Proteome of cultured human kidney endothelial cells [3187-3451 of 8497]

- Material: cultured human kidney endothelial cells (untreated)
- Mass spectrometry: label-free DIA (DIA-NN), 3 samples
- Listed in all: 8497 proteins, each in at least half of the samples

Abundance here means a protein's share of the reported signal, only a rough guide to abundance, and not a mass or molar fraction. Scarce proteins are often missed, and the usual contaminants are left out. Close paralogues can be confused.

Rank	Gene name	Protein name	Share (ppm)
3187	RNF31	E3 ubiquitin-protein ligase RNF31	29
3188	IAH1	Isoamyl acetate-hydrolyzing esterase 1 homolog	29
3189	YIPF4	Protein YIPF4	29
3190	TMX2	Thioredoxin-related transmembrane protein 2	29
3191	PSMG2	Proteasome assembly chaperone 2	29
3192	IDI1	Isopentenyl-diphosphate Delta-isomerase 1	29
3193	MAN2A1	Alpha-mannosidase 2	29
3194	HMGCL	Hydroxymethylglutaryl-CoA lyase, mitochondrial	29
3195	RFTN1	Raftlin	29
3196	SMPD4	Sphingomyelin phosphodiesterase 4	28
3197	TUBGCP2	Gamma-tubulin complex component 2	28
3198	YTHDF3	YTH domain-containing family protein 3	28
3199	TIMM22	Mitochondrial import inner membrane translocase subunit Tim22	28
3200	MCU	Calcium uniporter protein, mitochondrial	28
3201	RABAC1	Prenylated Rab acceptor protein 1	28
3202	GRAMD1C	Protein Aster-C	28
3203	KIAA2013	Uncharacterized protein KIAA2013	28
3204	ETV6	Transcription factor ETV6	28
3205	TGFB1	Transforming growth factor beta-1 proprotein	28
3206	EIF4G3	Eukaryotic translation initiation factor 4 gamma 3	28
3207	ARFIP1	Arfaptin-1	28
3208	STRIP1	Striatin-interacting protein 1	28
3209	BET1L	BET1-like protein	28
3210	XPO7	Exportin-7	28
3211	STX3	Syntaxin-3	28
3212	MPP1	55 kDa erythrocyte membrane protein	28
3213	THOC1	THO complex subunit 1	28
3214	ME3	NADP-dependent malic enzyme, mitochondrial	28
3215	NFKBIB	NF-kappa-B inhibitor beta	28
3216	STK3	Serine/threonine-protein kinase 3	28
3217	GNL2	Nucleolar GTP-binding protein 2	28
3218	DNAJC2	DnaJ homolog subfamily C member 2	28
3219	TBL2	Transducin beta-like protein 2	28
3220	HSPB8	Heat shock protein beta-8	28
3221	SLC31A1	High affinity copper uptake protein 1	28
3222	DENND10	DENN domain-containing protein 10	28
3223	METTL26	Methyltransferase-like 26	28
3224	CDK17	Cyclin-dependent kinase 17	28
3225	BUD31	Protein BUD31 homolog	28
3226	ARMC9	LisH domain-containing protein ARMC9	28
3227	COMMD5	COMM domain-containing protein 5	28
3228	MOB2	MOB kinase activator 2	28
3229	PPP1R12C	Protein phosphatase 1 regulatory subunit 12C	28
3230	GATAD2A	Transcriptional repressor p66-alpha	28
3231	CDK2	Cyclin-dependent kinase 2	28
3232	MTA1	Metastasis-associated protein MTA1	28
3233	TRAPPC2L	Trafficking protein particle complex subunit 2-like protein	28
3234	JAG2	Protein jagged-2	28
3235	SEL1L	Protein sel-1 homolog 1	28
3236	SDHC	Succinate dehydrogenase cytochrome b560 subunit, mitochondrial	28
3237	MRPL49	Large ribosomal subunit protein mL49	28
3238	PLAUR	Urokinase plasminogen activator surface receptor	28
3239	PRP4K	Serine/threonine-protein kinase PRP4 homolog	28
3240	MMGT1	ER membrane protein complex subunit 5	28
3241	HYPK	Huntingtin-interacting protein K	28
3242	B4GALT1	Beta-1,4-galactosyltransferase 1	28
3243	SMIM20	Small integral membrane protein 20	28
3244	PEAR1	Platelet endothelial aggregation receptor 1	28
3245	L3HYPDH	Trans-3-hydroxy-L-proline dehydratase	28
3246	SLC12A2	Solute carrier family 12 member 2	28
3247	NOC4L	Nucleolar complex protein 4 homolog	28
3248	BLOC1S3	Biogenesis of lysosome-related organelles complex 1 subunit 3	28
3249	SNRNP27	U4/U6.U5 small nuclear ribonucleoprotein 27 kDa protein	28
3250	SLC30A1	Proton-coupled zinc antiporter SLC30A1	28
3251	AVEN	Cell death regulator Aven	28
3252	OSBPL3	Oxysterol-binding protein-related protein 3	28
3253	FUCA2	Plasma alpha-L-fucosidase	28
3254	RRP8	Ribosomal RNA-processing protein 8	28
3255	DECR2	Peroxisomal 2,4-dienoyl-CoA reductase [(3E)-enoyl-CoA-producing]	28
3256	GCA	Grancalcin	28
3257	LRRC20	Leucine-rich repeat-containing protein 20	28
3258	CCDC86	Coiled-coil domain-containing protein 86	28
3259	KHDRBS3	KH domain-containing, RNA-binding, signal transduction-associated protein 3	28
3260	DNAJC11	DnaJ homolog subfamily C member 11	28
3261	TSPAN14	Tetraspanin-14	28
3262	FLAD1	FAD synthase	28
3263	TRIM3	Tripartite motif-containing protein 3	28
3264	EMILIN1	EMILIN-1	28
3265	LAMB2	Laminin subunit beta-2	28
3266	DCAF8	DDB1- and CUL4-associated factor 8	28
3267	PIH1D1	PIH1 domain-containing protein 1	28
3268	IGFBP2	Insulin-like growth factor-binding protein 2	28
3269	HTRA3	Serine protease HTRA3	28
3270	OAS3	2'-5'-oligoadenylate synthase 3	28
3271	DHRS4	Dehydrogenase/reductase SDR family member 4	28
3272	SLTM	SAFB-like transcription modulator	28
3273	BIN3	Bridging integrator 3	28
3274	AP1S2	AP-1 complex subunit sigma-2	28
3275	BABAM1	BRISC and BRCA1-A complex member 1	28
3276	MRPL44	Large ribosomal subunit protein mL44	28
3277	ZC3H14	Zinc finger CCCH domain-containing protein 14	28
3278	NMD3	60S ribosomal export protein NMD3	28
3279	DDX19B	ATP-dependent RNA helicase DDX19B	28
3280	CSTF1	Cleavage stimulation factor subunit 1	28
3281	ELOVL1	Very long chain fatty acid elongase 1	28
3282	BCAM	Basal cell adhesion molecule	27
3283	FUNDC2	FUN14 domain-containing protein 2	27
3284	PPCS	Phosphopantothenate--cysteine ligase	27
3285	COX7A2L	Cytochrome c oxidase subunit 7A2-like, mitochondrial	27
3286	RFT1	Man(5)GlcNAc(2)-PP-dolichol translocation protein RFT1	27
3287	FADS2	Acyl-CoA 6-desaturase	27
3288	RAB9A	Ras-related protein Rab-9A	27
3289	ARSB	Arylsulfatase B	27
3290	DPM3	Dolichol-phosphate mannosyltransferase subunit 3	27
3291	APOOL	MICOS complex subunit MIC27	27
3292	AARSD1	Alanyl-tRNA editing protein Aarsd1	27
3293	NR2F1/NR2F2	COUP transcription factor 1	27
3294	COMMD3	COMM domain-containing protein 3	27
3295	GLA	Alpha-galactosidase A	27
3296	MPG	DNA-3-methyladenine glycosylase	27
3297	MIDEAS	Mitotic deacetylase-associated SANT domain protein	27
3298	RPS6KB1	Ribosomal protein S6 kinase beta-1	27
3299	PLXNA2	Plexin-A2	27
3300	CNPY3	Protein canopy homolog 3	27
3301	RHOT1	Mitochondrial Rho GTPase 1	27
3302	PGPEP1	Pyroglutamyl-peptidase 1	27
3303	LRBA	Lipopolysaccharide-responsive and beige-like anchor protein	27
3304	ALDOC	Fructose-bisphosphate aldolase C	27
3305	ARID4B	AT-rich interactive domain-containing protein 4B	27
3306	TGFBR2	TGF-beta receptor type-2	27
3307	ALAD	Delta-aminolevulinic acid dehydratase	27
3308	LSM5	U6 snRNA-associated Sm-like protein LSm5	27
3309	EXOSC1	Exosome complex component CSL4	27
3310	CPSF1	Cleavage and polyadenylation specificity factor subunit 1	27
3311	DEGS1	Sphingolipid delta(4)-desaturase DES1	27
3312	AGPAT5	1-acyl-sn-glycerol-3-phosphate acyltransferase epsilon	27
3313	KEAP1	Kelch-like ECH-associated protein 1	27
3314	ACOT1	Acyl-coenzyme A thioesterase 1	27
3315	AHCYL2	Adenosylhomocysteinase 3	27
3316	STXBP2	Syntaxin-binding protein 2	27
3317	PI4K2A	Phosphatidylinositol 4-kinase type 2-alpha	27
3318	GTF3C5	General transcription factor 3C polypeptide 5	27
3319	UHRF1	E3 ubiquitin-protein ligase UHRF1	27
3320	EXOC6	Exocyst complex component 6	27
3321	NENF	Neudesin	27
3322	SNX4	Sorting nexin-4	27
3323	NAA25	N-alpha-acetyltransferase 25, NatB auxiliary subunit	27
3324	PRKAA2/PRKAA1	5'-AMP-activated protein kinase catalytic subunit alpha-2	27
3325	MKLN1	Muskelin	27
3326	POLR1C	DNA-directed RNA polymerases I and III subunit RPAC1	27
3327	SLAIN2	SLAIN motif-containing protein 2	27
3328	SMARCB1	SWI/SNF-related matrix-associated actin-dependent regulator of chromatin subfamily B member 1	27
3329	BRCC3	Lys-63-specific deubiquitinase BRCC36	27
3330	TBCEL	Tubulin-specific chaperone cofactor E-like protein	27
3331	RMDN1	Regulator of microtubule dynamics protein 1	27
3332	YIF1B	Protein YIF1B	27
3333	CASP1	Caspase-1	27
3334	IKBKG	NF-kappa-B essential modulator	27
3335	UBAP1	Ubiquitin-associated protein 1	27
3336	NOC3L	Nucleolar complex protein 3 homolog	27
3337	PITHD1	PITH domain-containing protein 1	27
3338	ACVRL1	Activin receptor type-1-like	27
3339	NQO2	Ribosyldihydronicotinamide dehydrogenase [quinone]	27
3340	POLR1A	DNA-directed RNA polymerase I subunit RPA1	27
3341	SPG11	Spatacsin	27
3342	ECHDC1	Ethylmalonyl-CoA decarboxylase	27
3343	MCMBP	Mini-chromosome maintenance complex-binding protein	27
3344	ATXN7L3B	Ataxin-7-like protein 3B	27
3345	REPS1	RalBP1-associated Eps domain-containing protein 1	26
3346	CACNA2D1	Voltage-dependent calcium channel subunit alpha-2/delta-1	26
3347	PTPRM	Receptor-type tyrosine-protein phosphatase mu	26
3348	ENOPH1	Enolase-phosphatase E1	26
3349	CCDC134	Coiled-coil domain-containing protein 134	26
3350	CARD8	Caspase recruitment domain-containing protein 8	26
3351	AUP1	Lipid droplet-regulating VLDL assembly factor AUP1	26
3352	ZNF512	Zinc finger protein 512	26
3353	NUDCD3	NudC domain-containing protein 3	26
3354	CCND1	G1/S-specific cyclin-D1	26
3355	TIMM23	Mitochondrial import inner membrane translocase subunit Tim23	26
3356	HGH1	Protein HGH1 homolog	26
3357	SASH1	SAM and SH3 domain-containing protein 1	26
3358	MRPS35	Small ribosomal subunit protein mS35	26
3359	RHOJ	Rho-related GTP-binding protein RhoJ	26
3360	CBLB	E3 ubiquitin-protein ligase CBL-B	26
3361	C4A	Complement C4-A	26
3362	LPXN	Leupaxin	26
3363	FGF2	Fibroblast growth factor 2	26
3364	COPG2	Coatomer subunit gamma-2	26
3365	NTPCR	Cancer-related nucleoside-triphosphatase	26
3366	ADO	2-aminoethanethiol dioxygenase	26
3367	VWA5A	von Willebrand factor A domain-containing protein 5A	26
3368	GTF2F2	General transcription factor IIF subunit 2	26
3369	ENPP4	Bis(5'-adenosyl)-triphosphatase ENPP4	26
3370	ALG1	Chitobiosyldiphosphodolichol beta-mannosyltransferase	26
3371	MVB12A	Multivesicular body subunit 12A	26
3372	DDR2	Discoidin domain-containing receptor 2	26
3373	EGFL7	Epidermal growth factor-like protein 7	26
3374	PTPRE	Receptor-type tyrosine-protein phosphatase epsilon	26
3375	CLPB	Mitochondrial disaggregase	26
3376	HSD17B8	(3R)-3-hydroxyacyl-CoA dehydrogenase	26
3377	UBL4A	Ubiquitin-like protein 4A	26
3378	NRCAM	Neuronal cell adhesion molecule	26
3379	CCDC25	Coiled-coil domain-containing protein 25	26
3380	YAP1	Transcriptional coactivator YAP1	26
3381	TBRG4	FAST kinase domain-containing protein 4	26
3382	KIF1C	Kinesin-like protein KIF1C	26
3383	IDH3B	Isocitrate dehydrogenase [NAD] subunit beta, mitochondrial	26
3384	GHITM	Growth hormone-inducible transmembrane protein	26
3385	ABCB8	Mitochondrial potassium channel ATP-binding subunit	26
3386	PAF1	RNA polymerase II-associated factor 1 homolog	26
3387	WDR33	pre-mRNA 3' end processing protein WDR33	26
3388	CDK5	Cyclin-dependent kinase 5	26
3389	GRK2	Beta-adrenergic receptor kinase 1	26
3390	URB1	Nucleolar pre-ribosomal-associated protein 1	26
3391	PPP3CC	Serine/threonine-protein phosphatase 2B catalytic subunit gamma isoform	26
3392	TAMM41	Phosphatidate cytidylyltransferase, mitochondrial	26
3393	NCAPH	Condensin complex subunit 2	26
3394	LYAR	Cell growth-regulating nucleolar protein	26
3395	STAU2	Double-stranded RNA-binding protein Staufen homolog 2	26
3396	PIP4K2A	Phosphatidylinositol 5-phosphate 4-kinase type-2 alpha	26
3397	APOL2	Apolipoprotein L2	26
3398	MRPS30	Large ribosomal subunit protein mL65	26
3399	COA6	Cytochrome c oxidase assembly factor 6 homolog	26
3400	MRPS9	Small ribosomal subunit protein uS9m	26
3401	TIMM10	Mitochondrial import inner membrane translocase subunit Tim10	26
3402	FLRT2	Leucine-rich repeat transmembrane protein FLRT2	26
3403	SRGN	Serglycin	26
3404	MAN2C1	Alpha-mannosidase 2C1	26
3405	FYTTD1	UAP56-interacting factor	26
3406	HSPA14	Heat shock 70 kDa protein 14	26
3407	RDH13	Retinol dehydrogenase 13	26
3408	NOLC1	Nucleolar and coiled-body phosphoprotein 1	26
3409	INPP1	Inositol polyphosphate 1-phosphatase	26
3410	LIN7A/LIN7C	Protein lin-7 homolog A	26
3411	ATXN3	Ataxin-3	26
3412	BAG5	BAG family molecular chaperone regulator 5	26
3413	DESI1	Desumoylating isopeptidase 1	26
3414	STK38	Serine/threonine-protein kinase 38	26
3415	NDUFAF4	NADH dehydrogenase [ubiquinone] 1 alpha subcomplex assembly factor 4	26
3416	RBM15	RNA-binding protein 15	26
3417	ERCC2	General transcription and DNA repair factor IIH helicase subunit XPD	26
3418	NFKB1	Nuclear factor NF-kappa-B p105 subunit	26
3419	SMYD3	Histone-lysine N-methyltransferase SMYD3	26
3420	COASY	Bifunctional coenzyme A synthase	26
3421	ATP6V1F	V-type proton ATPase subunit F	26
3422	SLC35A4	SLC35A4 upstream open reading frame protein	26
3423	NDST1	Bifunctional heparan sulfate N-deacetylase/N-sulfotransferase 1	26
3424	INTS10	Integrator complex subunit 10	26
3425	SREK1	Splicing regulatory glutamine/lysine-rich protein 1	25
3426	MMUT	Methylmalonyl-CoA mutase, mitochondrial	25
3427	PNKP	Bifunctional polynucleotide phosphatase/kinase	25
3428	ZFYVE1	Zinc finger FYVE domain-containing protein 1	25
3429	EXOSC10	Exosome complex component 10	25
3430	AGA	N(4)-(beta-N-acetylglucosaminyl)-L-asparaginase	25
3431	MLKL	Mixed lineage kinase domain-like protein	25
3432	MBD2	Methyl-CpG-binding domain protein 2	25
3433	TMEM106B	Transmembrane protein 106B	25
3434	NT5C2	Cytosolic purine 5'-nucleotidase	25
3435	PPT2	Lysosomal thioesterase PPT2	25
3436	COX20	Cytochrome c oxidase assembly protein COX20, mitochondrial	25
3437	AFAP1	Actin filament-associated protein 1	25
3438	C19orf53	Leydig cell tumor 10 kDa protein homolog	25
3439	COG2	Conserved oligomeric Golgi complex subunit 2	25
3440	UBE4B	Ubiquitin conjugation factor E4 B	25
3441	LRCH1	Leucine-rich repeat and calponin homology domain-containing protein 1	25
3442	DCTN5	Dynactin subunit 5	25
3443	NUDCD2	NudC domain-containing protein 2	25
3444	RAB34	Ras-related protein Rab-34	25
3445	TNFAIP2	Tumor necrosis factor alpha-induced protein 2	25
3446	CDK4	Cyclin-dependent kinase 4	25
3447	WDR44	WD repeat-containing protein 44	25
3448	JCAD	Junctional cadherin 5-associated protein	25
3449	HS2ST1	Heparan sulfate 2-O-sulfotransferase 1	25
3450	STK26	Serine/threonine-protein kinase 26	25
3451	SEC14L2	SEC14-like protein 2	25